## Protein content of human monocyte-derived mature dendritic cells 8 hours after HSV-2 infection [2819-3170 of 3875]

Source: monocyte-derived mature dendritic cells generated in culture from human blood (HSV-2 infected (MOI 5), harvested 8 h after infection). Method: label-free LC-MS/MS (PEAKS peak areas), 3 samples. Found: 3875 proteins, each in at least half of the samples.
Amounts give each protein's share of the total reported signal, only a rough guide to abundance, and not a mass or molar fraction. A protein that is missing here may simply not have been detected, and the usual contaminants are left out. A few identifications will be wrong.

| gene name | description | organism | share (ppm) |
| --- | --- | --- | --- |
| VCPIP1 | Deubiquitinating protein VCPIP1 | Homo sapiens | 17 |
| PARP14 | Poly(ADP-ribose) polymerase family member 14 | Homo sapiens | 17 |
| MADD | MAP kinase-activating death domain protein | Homo sapiens | 17 |
| TXNDC9 | Thioredoxin domain-containing protein 9 | Homo sapiens | 17 |
| GRK3 | G protein-coupled receptor kinase 3 | Homo sapiens | 17 |
| KDM3B | Lysine-specific demethylase 3B | Homo sapiens | 17 |
| MLEC | Malectin | Homo sapiens | 17 |
| RAB2B | Ras-related protein Rab-2B | Homo sapiens | 17 |
| TMED8 | Protein TMED8 | Homo sapiens | 17 |
| SAP18 | Histone deacetylase complex subunit SAP18 | Homo sapiens | 16 |
| GSK3B | Glycogen synthase kinase-3 beta | Homo sapiens | 16 |
| FAHD2A | Oxaloacetate tautomerase FAHD2A, mitochondrial | Homo sapiens | 16 |
| BICD2 | Protein bicaudal D homolog 2 | Homo sapiens | 16 |
| UFSP2 | Ufm1-specific protease 2 | Homo sapiens | 16 |
| MAIP1 | m-AAA protease-interacting protein 1, mitochondrial | Homo sapiens | 16 |
| AVL9 | Late secretory pathway protein AVL9 homolog | Homo sapiens | 16 |
| SHC1 | SHC-transforming protein 1 | Homo sapiens | 16 |
| TRM1 | Tripartite terminase subunit 1 | Human herpesvirus 1 | 16 |
| US11 | Accessory factor US11 | Human herpesvirus 1 | 16 |
| PAN3 | PAN2-PAN3 deadenylation complex subunit PAN3 | Homo sapiens | 16 |
| GLB1 | Beta-galactosidase | Homo sapiens | 16 |
| CNOT9 | CCR4-NOT transcription complex subunit 9 | Homo sapiens | 16 |
| RBM17 | Splicing factor 45 | Homo sapiens | 16 |
| SRSF12 | Serine/arginine-rich splicing factor 12 | Homo sapiens | 16 |
| ABCC1 | Multidrug resistance-associated protein 1 | Homo sapiens | 16 |
| COQ5 | 2-methoxy-6-polyprenyl-1,4-benzoquinol methylase, mitochondrial | Homo sapiens | 16 |
| PCCA | Propionyl-CoA carboxylase alpha chain, mitochondrial | Homo sapiens | 16 |
| MAPK3 | Mitogen-activated protein kinase 3 | Homo sapiens | 16 |
| MYD88 | Myeloid differentiation primary response protein MyD88 | Homo sapiens | 16 |
| SKIC3 | Superkiller complex protein 3 | Homo sapiens | 16 |
| NLN | Neurolysin, mitochondrial | Homo sapiens | 16 |
| UBASH3B | Ubiquitin-associated and SH3 domain-containing protein B | Homo sapiens | 16 |
| AP1G2 | AP-1 complex subunit gamma-like 2 | Homo sapiens | 16 |
| MTMR14 | Phosphatidylinositol-3,5-bisphosphate 3-phosphatase MTMR14 | Homo sapiens | 16 |
| TTC39A | HCG40295 isoform CRA_d | Homo sapiens | 16 |
| POTEF | POTE ankyrin domain family member F | Homo sapiens | 16 |
| RPRD2 | Regulation of nuclear pre-mRNA domain-containing protein 2 | Homo sapiens | 16 |
| USP47 | Ubiquitin carboxyl-terminal hydrolase 47 | Homo sapiens | 16 |
| GALK2 | N-acetylgalactosamine kinase | Homo sapiens | 16 |
| SLAMF1 | Signaling lymphocytic activation molecule | Homo sapiens | 16 |
| HSBP1 | Heat shock factor-binding protein 1 | Homo sapiens | 16 |
| SLIT1 | Slit homolog 1 protein | Homo sapiens | 16 |
| EFL1 | Elongation factor-like GTPase 1 | Homo sapiens | 16 |
| MAGED2 | Melanoma-associated antigen D2 | Homo sapiens | 16 |
| H2AC20 | Histone H2A type 2-C | Homo sapiens | 16 |
| RBM47 | RNA-binding protein 47 | Homo sapiens | 16 |
| SLTM | SAFB-like transcription modulator | Homo sapiens | 16 |
| CASP8 | Caspase-8 | Homo sapiens | 16 |
| ZRANB2 | Zinc finger Ran-binding domain-containing protein 2 | Homo sapiens | 16 |
| PGGT1B | Geranylgeranyl transferase type-1 subunit beta | Homo sapiens | 16 |
| SNX18 | Sorting nexin-18 | Homo sapiens | 16 |
| MAPK9 | Mitogen-activated protein kinase 9 | Homo sapiens | 16 |
| PRKAR1B | cAMP-dependent protein kinase type I-beta regulatory subunit | Homo sapiens | 16 |
| TBCE | Tubulin-specific chaperone E | Homo sapiens | 16 |
| NUP153 | Nuclear pore complex protein Nup153 | Homo sapiens | 16 |
| NFYA | Nuclear transcription factor Y subunit alpha | Homo sapiens | 16 |
| ELOVL1 | Very long chain fatty acid elongase 1 | Homo sapiens | 16 |
| HIKESHI | Protein Hikeshi | Homo sapiens | 16 |
| PWP1 | Periodic tryptophan protein 1 homolog | Homo sapiens | 16 |
| TRAF6 | TNF receptor-associated factor 6 | Homo sapiens | 16 |
| FUNDC2 | FUN14 domain-containing protein 2 | Homo sapiens | 16 |
| HAAO | 3-hydroxyanthranilate 3,4-dioxygenase | Homo sapiens | 15 |
| CD2AP | CD2-associated protein | Homo sapiens | 15 |
| GON7 | EKC/KEOPS complex subunit GON7 | Homo sapiens | 15 |
| PPP1R12C | Protein phosphatase 1 regulatory subunit 12C | Homo sapiens | 15 |
| SUN2 | SUN domain-containing protein 2 | Homo sapiens | 15 |
| MAP3K7 | Mitogen-activated protein kinase kinase kinase 7 | Homo sapiens | 15 |
| PIN4 | Peptidyl-prolyl cis-trans isomerase NIMA-interacting 4 | Homo sapiens | 15 |
| KDM1A | Lysine-specific histone demethylase 1A | Homo sapiens | 15 |
| THUMPD1 | THUMP domain-containing protein 1 | Homo sapiens | 15 |
| PAPOLA | Poly(A) polymerase alpha | Homo sapiens | 15 |
| PPP2R5E | Serine/threonine-protein phosphatase 2A 56 kDa regulatory subunit epsilon isoform | Homo sapiens | 15 |
| OSBPL3 | Oxysterol-binding protein-related protein 3 | Homo sapiens | 15 |
| C18orf8 | Regulator of MON1-CCZ1 | Homo sapiens | 15 |
| DENND1B | DENN domain-containing protein 1B | Homo sapiens | 15 |
| NBEAL2 | Neurobeachin-like protein 2 | Homo sapiens | 15 |
| HEATR3 | HEAT repeat-containing protein 3 | Homo sapiens | 15 |
| CHCHD4 | Mitochondrial intermembrane space import and assembly protein 40 | Homo sapiens | 15 |
| SERINC1 | Serine incorporator 1 | Homo sapiens | 15 |
| GMDS | GDP-mannose 4,6 dehydratase | Homo sapiens | 15 |
| FHIP2A | FHF complex subunit HOOK interacting protein 2A | Homo sapiens | 15 |
| VPS37A | Vacuolar protein sorting-associated protein 37A | Homo sapiens | 15 |
| ARL3 | ADP-ribosylation factor-like protein 3 | Homo sapiens | 15 |
| RBM22 | Pre-mRNA-splicing factor RBM22 | Homo sapiens | 15 |
| PEX11B | Peroxisomal membrane protein 11B | Homo sapiens | 15 |
| MRPS30 | Large ribosomal subunit protein mL65 | Homo sapiens | 15 |
| NFKBIB | NF-kappa-B inhibitor beta | Homo sapiens | 15 |
| CCM2 | Cerebral cavernous malformations 2 protein | Homo sapiens | 15 |
| FNDC3A | Fibronectin type-III domain-containing protein 3A | Homo sapiens | 15 |
| PARP1 | Poly [ADP-ribose] polymerase 1 | Homo sapiens | 15 |
| NUP160 | Nuclear pore complex protein Nup160 | Homo sapiens | 15 |
| OXCT1 | Succinyl-CoA:3-ketoacid coenzyme A transferase 1, mitochondrial | Homo sapiens | 15 |
| MRPL11 | Large ribosomal subunit protein uL11m | Homo sapiens | 15 |
| EMC3 | ER membrane protein complex subunit 3 | Homo sapiens | 15 |
| PRP4K | Serine/threonine-protein kinase PRP4 homolog | Homo sapiens | 15 |
| MTHFS | 5-formyltetrahydrofolate cyclo-ligase | Homo sapiens | 15 |
| PPME1 | Protein phosphatase methylesterase 1 | Homo sapiens | 15 |
| SYNRG | Synergin gamma | Homo sapiens | 15 |
| CLMN | Calmin | Homo sapiens | 15 |
| SH2B3 | SH2B adapter protein 3 | Homo sapiens | 15 |
| LRP1 | Prolow-density lipoprotein receptor-related protein 1 | Homo sapiens | 15 |
| CHUK | Inhibitor of nuclear factor kappa-B kinase subunit alpha | Homo sapiens | 15 |
| PGAM5 | Serine/threonine-protein phosphatase PGAM5, mitochondrial | Homo sapiens | 15 |
| ILKAP | Integrin-linked kinase-associated serine/threonine phosphatase 2C | Homo sapiens | 15 |
| UL7 | Cytoplasmic envelopment protein 1 | Human herpesvirus 1 | 14 |
| PIK3CD | Phosphatidylinositol 4 5-bisphosphate 3-kinase catalytic subunit delta isoform | Homo sapiens | 14 |
| CLIP1 | CAP-Gly domain-containing linker protein 1 | Homo sapiens | 14 |
| ACACA | Acetyl-CoA carboxylase 1 | Homo sapiens | 14 |
| ABHD6 | Monoacylglycerol lipase ABHD6 | Homo sapiens | 14 |
| POU2F1 | POU domain protein | Homo sapiens | 14 |
| MIA3 | Transport and Golgi organization protein 1 homolog | Homo sapiens | 14 |
| PPP4R1 | Serine/threonine-protein phosphatase 4 regulatory subunit 1 | Homo sapiens | 14 |
| UCHL1 | Ubiquitin carboxyl-terminal hydrolase isozyme L1 | Homo sapiens | 14 |
| SFXN1 | Sideroflexin-1 | Homo sapiens | 14 |
| MAN2B2 | Alpha-mannosidase | Homo sapiens | 14 |
| LRCH3 | DISP complex protein LRCH3 | Homo sapiens | 14 |
| MRPL41 | Large ribosomal subunit protein mL41 | Homo sapiens | 14 |
| TNIP2 | TNFAIP3-interacting protein 2 | Homo sapiens | 14 |
| NCS1 | Neuronal calcium sensor 1 | Homo sapiens | 14 |
| PPIH | Peptidyl-prolyl cis-trans isomerase H | Homo sapiens | 14 |
| NFXL1 | NF-X1-type zinc finger protein NFXL1 | Homo sapiens | 14 |
| SDC2 | Syndecan-2 | Homo sapiens | 14 |
| GPAT4 | Glycerol-3-phosphate acyltransferase 4 | Homo sapiens | 14 |
| FAM114A2 | Protein FAM114A2 | Homo sapiens | 14 |
| BORCS5 | BLOC-1-related complex subunit 5 | Homo sapiens | 14 |
| MRPL54 | Large ribosomal subunit protein mL54 | Homo sapiens | 14 |
| APAF1 | Apoptotic protease-activating factor 1 | Homo sapiens | 14 |
| AKAP8 | A-kinase anchor protein 8 | Homo sapiens | 14 |
| MECP2 | Methyl-CpG-binding protein 2 | Homo sapiens | 14 |
| COG2 | Conserved oligomeric Golgi complex subunit 2 | Homo sapiens | 14 |
| PLA2G4A | Cytosolic phospholipase A2 | Homo sapiens | 14 |
| FNDC3B | Fibronectin type III domain-containing protein 3B | Homo sapiens | 14 |
| MICALL1 | MICAL-like protein 1 | Homo sapiens | 14 |
| XPO4 | Exportin-4 | Homo sapiens | 14 |
| ACADSB | Short/branched chain specific acyl-CoA dehydrogenase, mitochondrial | Homo sapiens | 14 |
| APOBEC3G | DNA dC->dU-editing enzyme APOBEC-3G | Homo sapiens | 14 |
| UBE2H | Ubiquitin-conjugating enzyme E2 H | Homo sapiens | 14 |
| MICOS13 | MICOS complex subunit MIC13 | Homo sapiens | 14 |
| PITHD1 | PITH domain-containing protein 1 | Homo sapiens | 14 |
| FDX1 | Adrenodoxin, mitochondrial | Homo sapiens | 14 |
| MGAT2 | Alpha-1,6-mannosyl-glycoprotein 2-beta-N-acetylglucosaminyltransferase | Homo sapiens | 14 |
| ZNF326 | DBIRD complex subunit ZNF326 | Homo sapiens | 14 |
| PAK1 | Serine/threonine-protein kinase PAK 1 | Homo sapiens | 14 |
| ALDH1A1 | Aldehyde dehydrogenase 1A1 | Homo sapiens | 14 |
| ZFR | Zinc finger RNA-binding protein | Homo sapiens | 14 |
| TAF10 | Transcription initiation factor TFIID subunit 10 | Homo sapiens | 14 |
| DHX29 | ATP-dependent RNA helicase DHX29 | Homo sapiens | 14 |
| SURF1 | Surfeit locus protein 1 | Homo sapiens | 14 |
| UL21 | Tegument protein UL21 | Human herpesvirus 1 | 14 |
| SMARCC2 | SWI/SNF complex subunit SMARCC2 | Homo sapiens | 14 |
| ECE1 | Endothelin-converting enzyme 1 | Homo sapiens | 14 |
| PSMG1 | Proteasome assembly chaperone 1 | Homo sapiens | 14 |
| WDR7 | WD repeat-containing protein 7 | Homo sapiens | 14 |
| PELP1 | Proline- glutamic acid- and leucine-rich protein 1 | Homo sapiens | 14 |
| ANKRD13A | Ankyrin repeat domain-containing protein 13A | Homo sapiens | 14 |
| FES | Tyrosine-protein kinase Fes/Fps | Homo sapiens | 14 |
| TRRAP | Transformation/transcription domain-associated protein | Homo sapiens | 14 |
| FECH | Ferrochelatase, mitochondrial | Homo sapiens | 14 |
| AIFM2 | Ferroptosis suppressor protein 1 | Homo sapiens | 14 |
| MRPS9 | Small ribosomal subunit protein uS9m | Homo sapiens | 14 |
| PPIL3 | Peptidyl-prolyl cis-trans isomerase | Homo sapiens | 14 |
| DHRS7B | Dehydrogenase/reductase SDR family member 7B | Homo sapiens | 13 |
| NBN | Nibrin | Homo sapiens | 13 |
| HECTD3 | E3 ubiquitin-protein ligase HECTD3 | Homo sapiens | 13 |
| NAAA | N-acylethanolamine-hydrolyzing acid amidase | Homo sapiens | 13 |
| ZFYVE1 | Zinc finger FYVE domain-containing protein 1 | Homo sapiens | 13 |
| FCHSD1 | F-BAR and double SH3 domains protein 1 | Homo sapiens | 13 |
| GABPA | GA-binding protein alpha chain | Homo sapiens | 13 |
| PRAG1 | Inactive tyrosine-protein kinase PRAG1 | Homo sapiens | 13 |
| DDX19A | ATP-dependent RNA helicase DDX19A | Homo sapiens | 13 |
| VPS25 | Vacuolar protein-sorting-associated protein 25 | Homo sapiens | 13 |
| ATP6AP2 | Renin receptor | Homo sapiens | 13 |
| ATAD3A | ATPase family AAA domain-containing protein 3A | Homo sapiens | 13 |
| DNAJC9 | DnaJ homolog subfamily C member 9 | Homo sapiens | 13 |
| HLA-B | HLA class I histocompatibility antigen, B alpha chain | Homo sapiens | 13 |
| RBM7 | RNA binding motif protein 7 isoform CRA_c | Homo sapiens | 13 |
| TSNAX | Translin-associated protein X | Homo sapiens | 13 |
| LMF2 | Lipase maturation factor 2 | Homo sapiens | 13 |
| PPP6R2 | Serine/threonine-protein phosphatase 6 regulatory subunit 2 | Homo sapiens | 13 |
| TMCC3 | Transmembrane and coiled-coil domain family 3 isoform CRA_c | Homo sapiens | 13 |
| CD33 | Myeloid cell surface antigen CD33 | Homo sapiens | 13 |
| ZFPL1 | Zinc finger protein-like 1 | Homo sapiens | 13 |
| MRPL38 | Large ribosomal subunit protein mL38 | Homo sapiens | 13 |
| MAP3K20 | Mitogen-activated protein kinase kinase kinase 20 | Homo sapiens | 13 |
| VIPAS39 | Spermatogenesis-defective protein 39 homolog | Homo sapiens | 13 |
| RANBP10 | Ran-binding protein 10 | Homo sapiens | 13 |
| SIN3A | Paired amphipathic helix protein Sin3a | Homo sapiens | 13 |
| CARD9 | Caspase recruitment domain-containing protein 9 | Homo sapiens | 13 |
| ATXN3 | Ataxin-3 | Homo sapiens | 13 |
| ATE1 | Arginyl-tRNA--protein transferase 1 | Homo sapiens | 13 |
| STK39 | STE20/SPS1-related proline-alanine-rich protein kinase | Homo sapiens | 13 |
| NUP98 | Nuclear pore complex protein Nup98-Nup96 | Homo sapiens | 13 |
| NUDCD3 | NudC domain-containing protein 3 | Homo sapiens | 13 |
| CDK7 | Cyclin-dependent kinase 7 | Homo sapiens | 13 |
| DDB2 | DNA damage-binding protein 2 | Homo sapiens | 13 |
| PPIG | Peptidyl-prolyl cis-trans isomerase G | Homo sapiens | 13 |
| YIPF3 | Protein YIPF3 | Homo sapiens | 13 |
| TOR3A | Torsin-3A | Homo sapiens | 13 |
| MRPS22 | Small ribosomal subunit protein mS22 | Homo sapiens | 13 |
| CNN3 | Calponin-3 | Homo sapiens | 13 |
| SSH3 | Protein phosphatase Slingshot homolog 3 | Homo sapiens | 13 |
| TAPT1 | Transmembrane anterior posterior transformation protein 1 homolog | Homo sapiens | 13 |
| CGN | Cingulin | Homo sapiens | 13 |
| SNW1 | SNW domain-containing protein 1 | Homo sapiens | 13 |
| DCUN1D3 | DCN1-like protein 3 | Homo sapiens | 13 |
| DNAJC21 | DnaJ homolog subfamily C member 21 | Homo sapiens | 13 |
| PLEKHA5 | PLEKHA5 protein | Homo sapiens | 13 |
| LRBA | Lipopolysaccharide-responsive and beige-like anchor protein | Homo sapiens | 13 |
| FEN1 | Flap endonuclease 1 | Homo sapiens | 13 |
| MTHFD1L | Monofunctional C1-tetrahydrofolate synthase, mitochondrial | Homo sapiens | 13 |
| THOC6 | THO complex subunit 6 | Homo sapiens | 13 |
| ZFYVE16 | Zinc finger FYVE domain-containing protein 16 | Homo sapiens | 13 |
| BCAT1 | Branched-chain-amino-acid aminotransferase, cytosolic | Homo sapiens | 13 |
| ZER1 | Protein zer-1 homolog | Homo sapiens | 13 |
| TBCEL | Tubulin-specific chaperone cofactor E-like protein | Homo sapiens | 13 |
| CLASP2 | CLIP-associating protein 2 | Homo sapiens | 12 |
| NHP2 | H/ACA ribonucleoprotein complex subunit 2 | Homo sapiens | 12 |
| NBAS | NBAS subunit of NRZ tethering complex | Homo sapiens | 12 |
| C4A | Complement C4-A | Homo sapiens | 12 |
| GADD45GIP1 | Large ribosomal subunit protein mL64 | Homo sapiens | 12 |
| SLC25A12 | Electrogenic aspartate/glutamate antiporter SLC25A12, mitochondrial | Homo sapiens | 12 |
| ARAF | Serine/threonine-protein kinase A-Raf | Homo sapiens | 12 |
| CNOT3 | CCR4-NOT transcription complex subunit 3 | Homo sapiens | 12 |
| MRPL14 | Large ribosomal subunit protein uL14m | Homo sapiens | 12 |
| MRI1 | Methylthioribose-1-phosphate isomerase | Homo sapiens | 12 |
| RBM10 | RNA-binding protein 10 | Homo sapiens | 12 |
| RUBCN | Run domain Beclin-1-interacting and cysteine-rich domain-containing protein | Homo sapiens | 12 |
| OAS3 | 2'-5'-oligoadenylate synthase 3 | Homo sapiens | 12 |
| E9PSI1 | Transmembrane 9 superfamily member | Homo sapiens | 12 |
| MYCBP2 | E3 ubiquitin-protein ligase MYCBP2 | Homo sapiens | 12 |
| GEMIN5 | Gem-associated protein 5 | Homo sapiens | 12 |
| FAS | Tumor necrosis factor receptor superfamily member 6 | Homo sapiens | 12 |
| FAF1 | FAS-associated factor 1 | Homo sapiens | 12 |
| TTC39B | Tetratricopeptide repeat protein 39B | Homo sapiens | 12 |
| LCMT1 | Leucine carboxyl methyltransferase 1 | Homo sapiens | 12 |
| GCC2 | GRIP and coiled-coil domain-containing protein 2 | Homo sapiens | 12 |
| DUT | Deoxyuridine 5'-triphosphate nucleotidohydrolase, mitochondrial | Homo sapiens | 12 |
| ACVRL1 | Serine/threonine-protein kinase receptor | Homo sapiens | 12 |
| TMF1 | TATA element modulatory factor | Homo sapiens | 12 |
| WDR13 | WD repeat-containing protein 13 | Homo sapiens | 12 |
| MPI | Mannose-6-phosphate isomerase | Homo sapiens | 12 |
| YTHDF2 | YTH domain-containing family protein 2 | Homo sapiens | 12 |
| BUD31 | Protein BUD31 homolog | Homo sapiens | 12 |
| BCAP29 | B-cell receptor-associated protein 29 | Homo sapiens | 12 |
| YME1L1 | ATP-dependent zinc metalloprotease YME1L1 | Homo sapiens | 12 |
| OSBPL9 | Oxysterol-binding protein-related protein 9 | Homo sapiens | 12 |
| AACS | Acetoacetyl-CoA synthetase | Homo sapiens | 12 |
| ATP6V0A2 | V-type proton ATPase 116 kDa subunit a 2 | Homo sapiens | 12 |
| CRYL1 | Lambda-crystallin homolog | Homo sapiens | 12 |
| SEH1L | Nucleoporin SEH1 | Homo sapiens | 12 |
| SLC1A4 | Neutral amino acid transporter A | Homo sapiens | 12 |
| TRIM4 | E3 ubiquitin-protein ligase TRIM4 | Homo sapiens | 12 |
| CALCRL | Calcitonin gene-related peptide type 1 receptor | Homo sapiens | 12 |
| ANKHD1 | Ankyrin repeat and KH domain-containing protein 1 | Homo sapiens | 12 |
| GNL1 | Guanine nucleotide-binding protein-like 1 | Homo sapiens | 12 |
| MCM2 | DNA helicase | Homo sapiens | 12 |
| MCRIP1 | HCG1818442 isoform CRA_a | Homo sapiens | 12 |
| ABCB7 | Iron-sulfur clusters transporter ABCB7, mitochondrial | Homo sapiens | 12 |
| MVB12A | Multivesicular body subunit 12A | Homo sapiens | 12 |
| RBM26 | RNA-binding protein 26 | Homo sapiens | 12 |
| HDHD2 | Haloacid dehalogenase-like hydrolase domain-containing protein 2 | Homo sapiens | 12 |
| YLPM1 | YLP motif-containing protein 1 | Homo sapiens | 12 |
| COPS7B | COP9 signalosome complex subunit 7b | Homo sapiens | 12 |
| ALDH5A1 | Succinate-semialdehyde dehydrogenase mitochondrial | Homo sapiens | 12 |
| NEMF | Ribosome quality control complex subunit NEMF | Homo sapiens | 12 |
| GNPAT | Dihydroxyacetone phosphate acyltransferase | Homo sapiens | 12 |
| OTUD4 | OTU domain-containing protein 4 | Homo sapiens | 12 |
| VPS35L | VPS35 endosomal protein-sorting factor-like | Homo sapiens | 12 |
| UBXN7 | UBX domain-containing protein 7 | Homo sapiens | 12 |
| ERMP1 | Endoplasmic reticulum metallopeptidase 1 | Homo sapiens | 12 |
| COG3 | Conserved oligomeric Golgi complex subunit 3 | Homo sapiens | 12 |
| GLYR1 | Putative oxidoreductase GLYR1 | Homo sapiens | 12 |
| NMRK1 | Nicotinamide riboside kinase 1 | Homo sapiens | 12 |
| FBXO7 | F-box only protein 7 | Homo sapiens | 12 |
| TRAF2 | TNF receptor-associated factor 2 | Homo sapiens | 12 |
| EPB41 | EPB41 protein | Homo sapiens | 12 |
| RNF31 | E3 ubiquitin-protein ligase RNF31 | Homo sapiens | 12 |
| ACTG1 | Actin, cytoplasmic 2 | Homo sapiens | 12 |
| TCP11L1 | T-complex protein 11-like protein 1 | Homo sapiens | 12 |
| C6orf47 | Uncharacterized protein C6orf47 | Homo sapiens | 12 |
| TP53I3 | Quinone oxidoreductase PIG3 | Homo sapiens | 12 |
| DUSP22 | Dual specificity protein phosphatase 22 | Homo sapiens | 12 |
| CLIP2 | CAP-Gly domain-containing linker protein 2 | Homo sapiens | 12 |
| MAN1A1 | Mannosyl-oligosaccharide 1,2-alpha-mannosidase IA | Homo sapiens | 12 |
| GBP4 | Guanylate-binding protein 4 | Homo sapiens | 12 |
| ACY1 | Aminoacylase | Homo sapiens | 12 |
| GTF2F1 | General transcription factor IIF subunit 1 | Homo sapiens | 12 |
| THOC5 | THO complex subunit 5 | Homo sapiens | 12 |
| NFX1 | Transcriptional repressor NF-X1 | Homo sapiens | 12 |
| PHACTR2 | Phosphatase and actin regulator | Homo sapiens | 12 |
| CLPX | ATP-dependent clpX-like chaperone, mitochondrial | Homo sapiens | 12 |
| COPS7A | COP9 signalosome complex subunit 7a | Homo sapiens | 12 |
| SCAF4 | SR-related and CTD-associated factor 4 | Homo sapiens | 12 |
| MVK | Mevalonate kinase | Homo sapiens | 12 |
| PPP1R11 | E3 ubiquitin-protein ligase PPP1R11 | Homo sapiens | 11 |
| CHST7 | Carbohydrate sulfotransferase 7 | Homo sapiens | 11 |
| MPP1 | 55 kDa erythrocyte membrane protein | Homo sapiens | 11 |
| TRIP12 | E3 ubiquitin-protein ligase TRIP12 | Homo sapiens | 11 |
| TRAPPC6B | Trafficking protein particle complex subunit 6B | Homo sapiens | 11 |
| HSD17B7 | 3-keto-steroid reductase/17-beta-hydroxysteroid dehydrogenase 7 | Homo sapiens | 11 |
| CWC15 | Spliceosome-associated protein CWC15 homolog | Homo sapiens | 11 |
| TYK2 | Tyrosine-protein kinase | Homo sapiens | 11 |
| NISCH | Nischarin | Homo sapiens | 11 |
| GPHN | Gephyrin | Homo sapiens | 11 |
| IQSEC2 | IQ motif and SEC7 domain-containing protein 2 | Homo sapiens | 11 |
| LANCL1 | Glutathione S-transferase LANCL1 | Homo sapiens | 11 |
| STAT4 | Signal transducer and activator of transcription 4 | Homo sapiens | 11 |
| CD99L2 | CD99 antigen-like protein 2 | Homo sapiens | 11 |
| TP53BP1 | TP53-binding protein 1 | Homo sapiens | 11 |
| SPECC1L | Cytospin-A | Homo sapiens | 11 |
| RYBP | RING1 and YY1-binding protein | Homo sapiens | 11 |
| DHX16 | Pre-mRNA-splicing factor ATP-dependent RNA helicase DHX16 | Homo sapiens | 11 |
| SHOC2 | Leucine-rich repeat protein SHOC-2 | Homo sapiens | 11 |
| PNPT1 | Polyribonucleotide nucleotidyltransferase 1, mitochondrial | Homo sapiens | 11 |
| HNRNPLL | Heterogeneous nuclear ribonucleoprotein L-like | Homo sapiens | 11 |
| ASH2L | Set1/Ash2 histone methyltransferase complex subunit ASH2 | Homo sapiens | 11 |
| ARIH2 | E3 ubiquitin-protein ligase ARIH2 | Homo sapiens | 11 |
| AAK1 | AP2-associated protein kinase 1 | Homo sapiens | 11 |
| NHLRC2 | NHL repeat-containing protein 2 | Homo sapiens | 11 |
| STAMBP | STAM-binding protein | Homo sapiens | 11 |
| WASHC2A | WASH complex subunit 2A | Homo sapiens | 11 |
| LYAR | Cell growth-regulating nucleolar protein | Homo sapiens | 11 |
| YPEL5 | Protein yippee-like 5 | Homo sapiens | 11 |
| DDX3Y | ATP-dependent RNA helicase DDX3Y | Homo sapiens | 11 |
| STRN3 | Striatin-3 | Homo sapiens | 11 |
| HS2ST1 | Heparan sulfate 2-O-sulfotransferase 1 | Homo sapiens | 11 |
| TMSB10 | Thymosin beta-10 | Homo sapiens | 11 |
| NUDT4 | Diphosphoinositol polyphosphate phosphohydrolase 2 | Homo sapiens | 11 |
| ERLIN1 | Erlin-1 | Homo sapiens | 11 |
| HLA-F | HLA class I histocompatibility antigen, alpha chain F | Homo sapiens | 11 |
| TUBB2B | Tubulin beta-2B chain | Homo sapiens | 11 |
| SLC4A7 | Anion exchange protein | Homo sapiens | 11 |
| MRPS23 | Small ribosomal subunit protein mS23 | Homo sapiens | 11 |
| ZFYVE26 | Zinc finger FYVE domain-containing protein 26 | Homo sapiens | 11 |
| UL36 | Large tegument protein deneddylase | Human herpesvirus 1 | 11 |
| ATG5 | Autophagy protein 5 | Homo sapiens | 11 |
| HMBS | Porphobilinogen deaminase | Homo sapiens | 11 |
| P2RX4 | P2X purinoceptor 4 | Homo sapiens | 11 |
| TBC1D22A | TBC1 domain family member 22A | Homo sapiens | 11 |
| MYL6B | Myosin light chain 6B | Homo sapiens | 11 |
| JUND | Transcription factor JunD | Homo sapiens | 11 |
| ELP2 | Elongator complex protein 2 | Homo sapiens | 11 |
| ZMAT2 | Zinc finger matrin-type protein 2 | Homo sapiens | 11 |
| TOR2A | Torsin-2A | Homo sapiens | 11 |
| MPZL1 | Myelin protein zero-like protein 1 | Homo sapiens | 11 |
| ABCB10 | ATP-binding cassette sub-family B member 10, mitochondrial | Homo sapiens | 11 |
| GGPS1 | Geranylgeranyl pyrophosphate synthase | Homo sapiens | 11 |
| ZNF687 | Zinc finger protein 687 | Homo sapiens | 11 |
| NDUFAF2 | NADH dehydrogenase [ubiquinone] 1 alpha subcomplex assembly factor 2 | Homo sapiens | 11 |
| H2BC26 | Histone H2B type 3-B | Homo sapiens | 11 |
| UBQLN4 | Ubiquilin-4 | Homo sapiens | 11 |
| NAV1 | Neuron navigator 1 | Homo sapiens | 11 |